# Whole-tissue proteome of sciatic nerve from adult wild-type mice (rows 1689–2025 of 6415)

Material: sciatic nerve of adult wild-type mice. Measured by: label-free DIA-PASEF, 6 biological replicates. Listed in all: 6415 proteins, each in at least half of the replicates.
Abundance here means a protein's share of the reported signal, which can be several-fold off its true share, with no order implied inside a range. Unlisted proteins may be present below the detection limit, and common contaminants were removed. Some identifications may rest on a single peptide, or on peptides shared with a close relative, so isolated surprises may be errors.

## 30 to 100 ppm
BRISC complex subunit Abraxas 2 (Abraxas2); Angiotensin-converting enzyme (Ace); Acyl-coenzyme A thioesterase 9, mitochondrial (Acot9); Medium-chain acyl-CoA ligase ACSF2, mitochondrial (Acsf2); Acetyl-coenzyme A synthetase, cytoplasmic (Acss2); Actin-related protein 10 (Actr10); Aminoacylase-1 (Acy1); ADP-ribosylhydrolase ARH1 (Adprh); Proteasomal ubiquitin receptor ADRM1 (Adrm1); Adipocyte enhancer-binding protein 1 (Aebp1); Afadin (Afdn); Agrin (Agrn).
Allograft inflammatory factor 1-like (Aif1l); Aldose reductase-related protein 2 (Akr1b8); Aldehyde dehydrogenase, dimeric NADP-preferring (Aldh3a1/Aldh3a2); AMP deaminase 1 (Ampd1); Ankyrin-1 (Ank1); Anoctamin-10 (Ano10); AP-1 complex subunit mu-1 (Ap1m1); Adipocyte plasma membrane-associated protein (Apmap); Apolipoprotein B-100 (Apob); Rho guanine nucleotide exchange factor 1 (Arhgef1); E3 ubiquitin-protein ligase ARIH1 (Arih1); Arpin (Arpin).
Beta-arrestin-1 (Arrb1); Sodium/potassium-transporting ATPase subunit beta-2 (Atp1b2); V-type proton ATPase subunit d 1 (Atp6v0d1); V-type proton ATPase subunit G 2 (Atp6v1g2); Bcl-2-associated transcription factor 1 (Bclaf1); D-beta-hydroxybutyrate dehydrogenase, mitochondrial (Bdh1); UPF0696 protein C11orf68 homolog (Bles03); BolA-like protein 2 (Bola2); Bisphosphoglycerate mutase (Bpgm); Serine/threonine-protein kinase BRSK2 (Brsk2); Complement component C8 alpha chain (C8a); Voltage-dependent calcium channel subunit alpha-2/delta-1 (Cacna2d1).
Calcyclin-binding protein (Cacybp); Cell adhesion molecule 1 (Cadm1); Cell adhesion molecule 2 (Cadm2); Core-binding factor subunit beta (Cbfb); Chromobox protein homolog 3 (Cbx3); Coiled-coil domain-containing protein 93 (Ccdc93); Cyclin-Y (Ccny); Complement decay-accelerating factor, GPI-anchored (Cd55); Cyclin-dependent kinase inhibitor 1B (Cdkn1b); Complement factor I (Cfi); Cingulin-like protein 1 (Cgnl1); Rab proteins geranylgeranyltransferase component A 1 (Chm).
Charged multivesicular body protein 2b (Chmp2b); Charged multivesicular body protein 5 (Chmp5); Calcineurin B homologous protein 1 (Chp1); Tetranectin (Clec3b); CAP-Gly domain-containing linker protein 3 (Clip3); ATP-dependent Clp protease proteolytic subunit, mitochondrial (Clpp); Calponin-2 (Cnn2); Contactin-2 (Cntn2); Procollagen galactosyltransferase 1 (Colgalt1); Coatomer subunit epsilon (Cope); COP9 signalosome complex subunit 7a (Cops7a); Atypical kinase COQ8A, mitochondrial (Coq8a).
Ubiquinone biosynthesis protein COQ9, mitochondrial (Coq9); Cold shock domain-containing protein E1 (Csde1); Exportin-2 (Cse1l); Casein kinase II subunit alpha (Csnk2a1); Cysteine and glycine-rich protein 2 (Csrp2); Cystatin-C (Cst3); Cathepsin Z (Ctsz); Cullin-3 (Cul3); Protein CutA (Cuta); Cytochrome P450 2E1 (Cyp2e1); m7GpppX diphosphatase (Dcps); Protein DDI1 homolog 2 (Ddi2).
Probable ATP-dependent RNA helicase DDX6 (Ddx6); Sphingolipid delta(4)-desaturase DES1 (Degs1); Density-regulated protein (Denr); Dehydrogenase/reductase SDR family member 7 (Dhrs7); ATP-dependent RNA helicase DHX15 (Dhx15); Disco-interacting protein 2 homolog B (Dip2b); GTP-binding protein Di-Ras1 (Diras1); GTP-binding protein Di-Ras2 (Diras2); Disks large homolog 1 (Dlg1); Disks large homolog 3 (Dlg3); DnaJ homolog subfamily C member 11 (Dnajc11); DnaJ homolog subfamily C member 3 (Dnajc3).
Dedicator of cytokinesis protein 10 (Dock10); Dedicator of cytokinesis protein 11 (Dock11); Dihydropyrimidinase-related protein 4 (Dpysl4); D-aminoacyl-tRNA deacylase 2 (Dtd2); Delta(3,5)-Delta(2,4)-dienoyl-CoA isomerase, mitochondrial (Ech1); Enoyl-CoA delta isomerase 2 (Eci2); 116 kDa U5 small nuclear ribonucleoprotein component (Eftud2); Epidermal growth factor receptor (Egfr); Eukaryotic translation initiation factor 3 subunit E (Eif3e); Eukaryotic translation initiation factor 3 subunit F (Eif3f); Eukaryotic translation initiation factor 3 subunit J-A (Eif3j1); Eukaryotic translation initiation factor 3 subunit K (Eif3k).
Eukaryotic translation initiation factor 3 subunit L (Eif3l); Eukaryotic initiation factor 4A-II (Eif4a2); Eukaryotic initiation factor 4A-III (Eif4a3); Embigin (Emb); Ectonucleoside triphosphate diphosphohydrolase 1 (Entpd1); Epsin-1 (Epn1); Epidermal growth factor receptor substrate 15 (Eps15); Extended synaptotagmin-2 (Esyt2); Protein FAM177A1 (Fam177a1); FERM, ARHGEF and pleckstrin domain-containing protein 1 (Farp1); F-BAR domain only protein 2 (Fcho2); Four and a half LIM domains protein 3 (Fhl3).
Formin-like protein 1 (Fmnl1); Protein farnesyltransferase/geranylgeranyltransferase type-1 subunit alpha (Fnta); Secreted frizzled-related protein 3 (Frzb); FSD1-like protein (Fsd1l); Follistatin-related protein 1 (Fstl1); GRB2-associated-binding protein 1 (Gab1); Galactocerebrosidase (Galc); Galactokinase (Galk1); Growth arrest-specific protein 7 (Gas7); Guanylate-binding protein 2 (Gbp2); Grancalcin (Gca); Glutamate--cysteine ligase catalytic subunit (Gclc).
ATPase GET3 (Get3); GDP-L-fucose synthase (Gfus); Gamma-glutamylcyclotransferase (Ggct); Golgi-associated plant pathogenesis-related protein 1 (Glipr2); Glutaminase kidney isoform, mitochondrial (Gls); Mannose-1-phosphate guanylyltransferase catalytic subunit beta (Gmppb); Guanine nucleotide-binding protein subunit alpha-12 (Gna12); Guanine nucleotide-binding protein G(I)/G(S)/G(O) subunit gamma-12 (Gng12); Glypican-6 (Gpc6); Phosphatidylinositol-glycan-specific phospholipase D (Gpld1); Neuronal membrane glycoprotein M6-b (Gpm6b); Alanine aminotransferase 1 (Gpt).
Glyoxylate reductase/hydroxypyruvate reductase (Grhpr); Glycogen synthase kinase-3 beta (Gsk3b); Glutathione synthetase (Gss); Glutathione S-transferase theta-1 (Gstt1); Hepatoma-derived growth factor-related protein 3 (Hdgfl3); Hepatic and glial cell adhesion molecule (Hepacam); Beta-hexosaminidase subunit beta (Hexb); Hepatocyte growth factor-regulated tyrosine kinase substrate (Hgs); Biotin--protein ligase (Hlcs); Signal peptide peptidase (Hm13); Heterogeneous nuclear ribonucleoprotein D-like (Hnrnpdl); Heterogeneous nuclear ribonucleoprotein L-like (Hnrnpll).
Heterogeneous nuclear ribonucleoprotein U-like protein 2 (Hnrnpul2); Protein Hook homolog 2 (Hook2); (3R)-3-hydroxyacyl-CoA dehydrogenase (Hsd17b8); Serine protease HTRA2, mitochondrial (Htra2); Insulin-like growth factor-binding protein complex acid labile subunit (Igfals); Insulin-like growth factor-binding protein 7 (Igfbp7); Immunoglobulin superfamily member 10 (Igsf10); Interleukin-1 receptor accessory protein (Il1rap); Importin-7 (Ipo7); Immunity-related GTPase family Q protein (Irgq); Integrin alpha-1 (Itga1); Integrin alpha-V (Itgav).
Janus kinase and microtubule-interacting protein 3 (Jakmip3); KN motif and ankyrin repeat domain-containing protein 4 (Kank4); BTB/POZ domain-containing protein KCTD12 (Kctd12); Kinesin-like protein KIF2A (Kif2a); Importin subunit alpha-4 (Kpna3); Endoribonuclease LACTB2 (Lactb2); Ragulator complex protein LAMTOR1 (Lamtor1); Probable leucine--tRNA ligase, mitochondrial (Lars2); Mitochondrial proton/calcium exchanger protein (Letm1); Leucine-rich glioma-inactivated protein 1 (Lgi1); Hormone-sensitive lipase (Lipe); E3 ubiquitin-protein ligase LRSAM1 (Lrsam1).
U6 snRNA-associated Sm-like protein LSm5 (Lsm5); Tyrosine-protein kinase Lyn (Lyn); Protein LZIC (Lzic); Leucine zipper transcription factor-like protein 1 (Lztfl1); ADP-ribose glycohydrolase MACROD1 (Macrod1); MAP kinase-activating death domain protein (Madd); Protein MAL2 (Mal2); Amine oxidase [flavin-containing] B (Maob); Microtubule-associated protein 1 light chain 3 alpha (Map1lc3a); Microtubule-associated protein 1S (Map1s); Dual specificity mitogen-activated protein kinase kinase 6 (Map2k6); Mitogen-activated protein kinase 10 (Mapk10/Mapk8/Mapk9).
Mitogen-activated protein kinase 9 (Mapk9); Serine/threonine-protein kinase MARK1 (Mark1/Mark2/Mark3/…); S-adenosylmethionine synthase isoform type-2 (Mat2a); Methylcrotonoyl-CoA carboxylase beta chain, mitochondrial (Mccc2); Transport and Golgi organization protein 1 homolog (Mia3); Calcium uptake protein 1, mitochondrial (Micu1); Muscular LMNA-interacting protein (Mlip); MOB kinase activator 2 (Mob2); Macrophage mannose receptor 1 (Mrc1); C-type mannose receptor 2 (Mrc2); Mrps36; Diphosphomevalonate decarboxylase (Mvd).
Myosin-binding protein H (Mybph); Myelin expression factor 2 (Myef2); Unconventional myosin-XVIIIa (Myo18a); Nuclear receptor coactivator 7 (Ncoa7); Nuclear distribution protein nudE homolog 1 (Nde1/Ndel1); Protein NDRG4 (Ndrg4); NADH dehydrogenase [ubiquinone] 1 alpha subcomplex subunit 7 (Ndufa7); NADH dehydrogenase [ubiquinone] 1 alpha subcomplex assembly factor 2 (Ndufaf2); NADH dehydrogenase [ubiquinone] 1 subunit C2 (Ndufc2); NADH dehydrogenase [ubiquinone] iron-sulfur protein 5 (Ndufs5); NADH dehydrogenase [ubiquinone] iron-sulfur protein 6, mitochondrial (Ndufs6); NHL repeat-containing protein 2 (Nhlrc2).
NIF3-like protein 1 (Nif3l1); NPC intracellular cholesterol transporter 1 (Npc1); Nuclear protein localization protein 4 homolog (Nploc4); Nuclear receptor subfamily 2 group C member 2 (Nr2c2); Nucleobindin-1 (Nucb1); Nucleobindin-2 (Nucb2); NudC domain-containing protein 1 (Nudcd1); Bis(5'-nucleosyl)-tetraphosphatase [asymmetrical] (Nudt2); ADP-sugar pyrophosphatase (Nudt5); Nuclear pore complex protein Nup93 (Nup93); Dynamin-like GTPase OPA1, mitochondrial (Opa1); Prolyl 4-hydroxylase subunit alpha-1 (P4ha1).
Platelet-activating factor acetylhydrolase IB subunit alpha1 (Pafah1b3); Propionyl-CoA carboxylase alpha chain, mitochondrial (Pcca); Procollagen C-endopeptidase enhancer 1 (Pcolce); Prenylcysteine oxidase 1 (Pcyox1); PDZ and LIM domain protein 3 (Pdlim3); Membrane-associated progesterone receptor component 2 (Pgrmc2); Phospholipase A-2-activating protein (Plaa); 1-phosphatidylinositol 4,5-bisphosphate phosphodiesterase delta-1 (Plcd1); Plastin-1 (Pls1/Pls3); Phosphomannomutase 2 (Pmm2); Patatin-like phospholipase domain-containing protein 2 (Pnpla2); DNA-directed RNA polymerase II subunit RPB1 (Polr2a).
Protein phosphatase 1 regulatory subunit 12A (Ppp1r12a); Protein phosphatase 1 regulatory subunit 12B (Ppp1r12b); Protein phosphatase inhibitor 2 (Ppp1r2); Serine/threonine-protein phosphatase 5 (Ppp5c); Serine/threonine-protein phosphatase 6 catalytic subunit (Ppp6c); Prolyl endopeptidase-like (Prepl); 5'-AMP-activated protein kinase catalytic subunit alpha-1 (Prkaa1); Protein kinase C delta type (Prkcd); cGMP-dependent protein kinase 1 (Prkg1); Pre-mRNA-processing factor 19 (Prpf19); Ribose-phosphate pyrophosphokinase 1 (Prps1/Prps2); Phosphoribosyl pyrophosphate synthase-associated protein 2 (Prpsap2).
Proline-rich protein 5 (Prr5); 26S proteasome regulatory subunit 10B (Psmc6); 26S proteasome non-ATPase regulatory subunit 14 (Psmd14); 26S proteasome non-ATPase regulatory subunit 3 (Psmd3); Polypyrimidine tract-binding protein 1 (Ptbp1/Ptbp3); N-acetyltaurine hydrolase (Pter); Prostaglandin reductase 2 (Ptgr2); Tyrosine-protein phosphatase non-receptor type 6 (Ptpn6); Pumilio homolog 1 (Pum1); Transcriptional regulator protein Pur-beta (Purb); Ran GTPase-activating protein 1 (Rangap1); Serine hydrolase RBBP9 (Rbbp9).
Retinol dehydrogenase 11 (Rdh11); GTP-binding protein Rheb (Rheb); N-acetylaspartylglutamate synthase A (Rimkla); Aminopeptidase B (Rnpep); Rho-associated protein kinase 1 (Rock1/Rock2); Large ribosomal subunit protein eL21 (Rpl21); Large ribosomal subunit protein eL33 (Rpl35a); Small ribosomal subunit protein uS12 (Rps23); Small ribosomal subunit protein eS27-like (Rps27l); Ras-related protein R-Ras2 (Rras2); RNA 3'-terminal phosphate cyclase (RtcA); Reticulon-2 (Rtn2).
RUN and FYVE domain-containing protein 1 (Rufy1); RUN and FYVE domain-containing protein 2 (Rufy2); Protein S100-A9 (S100a9); Sorting and assembly machinery component 50 homolog (Samm50); Sec1 family domain-containing protein 1 (Scfd1); Syntenin-1 (Sdcbp); Signal peptidase complex catalytic subunit SEC11A (Sec11a); Protein SEC13 homolog (Sec13); Protein transport protein Sec23A (Sec23a); Protein transport protein Sec31A (Sec31a); Protein transport protein Sec61 subunit beta (Sec61b); Septin-5 (Septin5).
Serine protease inhibitor A3N (Serpina3n); Sphingosine-1-phosphate lyase 1 (Sgpl1); Tyrosine-protein phosphatase non-receptor type substrate 1 (Sirpa); Neutral amino acid transporter B(0) (Slc1a5); Slc9a3r2; Sorting nexin-12 (Snx12/Snx3); Sorting nexin-18 (Snx18); Sorting nexin-27 (Snx27); Sorting nexin-7 (Snx7); Serine/arginine-rich splicing factor 3 (Srsf3); Serine/arginine-rich splicing factor 7 (Srsf7); Lupus La protein homolog (Ssb).
Translocon-associated protein subunit delta (Ssr4); Signal transducing adapter molecule 1 (Stam); Metalloreductase STEAP3 (Steap3); Syntaxin-binding protein 3 (Stxbp3); Activated RNA polymerase II transcriptional coactivator p15 (Sub1); Succinate--CoA ligase [GDP-forming] subunit beta, mitochondrial (Suclg2); FACT complex subunit SPT16 (Supt16h); Switch-associated protein 70 (Swap70); Nesprin-1 (Syne1); Synaptophysin (Syp); E3 ubiquitin-protein ligase synoviolin (Syvn1); TBC1 domain family member 17 (Tbc1d17).
Tubulin-specific chaperone C (Tbcc); Transcription elongation factor A protein 1 (Tcea1); T-complex protein 11-like protein 1 (Tcp11l1); Very-long-chain enoyl-CoA reductase (Tecr); Thrombospondin-1 (Thbs1); Transmembrane emp24 domain-containing protein 4 (Tmed4); Transmembrane protein 65 (Tmem65); Troponin I, slow skeletal muscle (Tnni1); Transportin-1 (Tnpo1); Trafficking protein particle complex subunit 3 (Trappc3); Trafficking protein particle complex subunit 4 (Trappc4); Translin (Tsn).
Translin-associated protein X (Tsnax); Tetraspanin-15 (Tspan15); Thiosulfate sulfurtransferase (Tst); Tetratricopeptide repeat protein 1 (Ttc1); Thioredoxin domain-containing protein 12 (Txndc12); SUMO-activating enzyme subunit 2 (Uba2); Ubiquitin-like modifier-activating enzyme 6 (Uba6); Ubiquitin-conjugating enzyme E2 D1 (Ube2d1); Ubiquitin-conjugating enzyme E2 Z (Ube2z); Nucleolar transcription factor 1 (Ubtf); UBX domain-containing protein 1 (Ubxn1); Ubiquitin recognition factor in ER-associated degradation protein 1 (Ufd1).
UDP-glucose 6-dehydrogenase (Ugdh); Ubiquitin carboxyl-terminal hydrolase 13 (Usp13); Vesicle-associated membrane protein 3 (Vamp3); Valine--tRNA ligase (Vars1); Syndetin (Vps50); Vitronectin (Vtn); Actin-binding protein WASF2 (Wasf2); WD repeat-containing protein 7 (Wdr7); WD repeat-containing protein 81 (Wdr81); Xaa-Pro aminopeptidase 1 (Xpnpep1); Xylosyltransferase 1 (Xylt1); Zadh2.
Zinc finger E-box-binding homeobox 2 (Zeb2).